Oryctolagus cuniculus TNF receptor associated protein 1 (A0A5F9D4V6)

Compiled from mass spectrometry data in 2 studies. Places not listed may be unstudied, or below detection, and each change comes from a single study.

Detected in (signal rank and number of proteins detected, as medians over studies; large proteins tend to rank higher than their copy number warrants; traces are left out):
liver: no. 640 of 1100 (1 study)
heart left ventricle: no. 1300 of 4300 (1 study)
liver (Oryctolagus cuniculus with Rabbit haemorrhagic disease virus): no. 680 of 1200 (1 study)